Mus musculus RWD domain-containing protein 2A (Rwdd2a)

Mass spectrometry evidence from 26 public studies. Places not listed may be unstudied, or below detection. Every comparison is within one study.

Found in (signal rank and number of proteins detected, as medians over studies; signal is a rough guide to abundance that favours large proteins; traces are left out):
midbrain | #2200 of 5100 (1 study)
hypothalamus | #2700 of 6300 (6 studies, 1800 to 4200)
ventral tegmental area | #2000 of 3200 (1 study)
striatum | #3000 of 5100 (1 study)
round spermatids | #3600 of 6100 (2 studies, 2700 to 4400)
prefrontal cortex | #3400 of 5100 (1 study)
testis | #4600 of 8400 (1 study)
cerebral cortex | #4500 of 7100 (2 studies, 4400 to 4600)
hippocampus | #4600 of 6900 (4 studies, 1400 to 5300)
cortex | #4600 of 6700 (1 study)
brain | #5000 of 7600 (7 studies, 3900 to 6600)
IMG microglial cells | #5600 of 8300 (1 study)

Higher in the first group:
sorted male germ cells from mouse testis | early diplotene vs late pachytene spermatocytes | 3-fold (n=3)

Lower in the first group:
corpus callosum of mice | lysolecithin lesion at 7 dpi vs no injection | quantified only in 0 dpi control (n=4)
corpus callosum of mice | lysolecithin lesion at 14 dpi vs no injection | quantified only in 0 dpi control (n=5)